== Homo sapiens CCL28 – C-C motif chemokine 28 ==

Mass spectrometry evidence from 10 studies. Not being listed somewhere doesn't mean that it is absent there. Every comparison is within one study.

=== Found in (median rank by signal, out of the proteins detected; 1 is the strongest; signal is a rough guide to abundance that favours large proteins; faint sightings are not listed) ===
- dental plaque (microbial community with Homo sapiens)  no. 390 of 2500 (1 study)
- sputum  no. 470 of 1800 (1 study)
- tear fluid  no. 810 of 2400 (5 studies, 330 to 1500)
- saliva (microbial community with Homo sapiens)  no. 700 of 1100 (1 study)
- NCI-H660 cells  no. 4400 of 9500 (1 study)

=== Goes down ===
- squamous cell carcinoma vs adenocarcinoma, in early-stage non-small cell lung cancer tumours: 1.7x (n=32)
- large cell carcinoma vs adenocarcinoma, in early-stage non-small cell lung cancer tumours: 2x (n=22)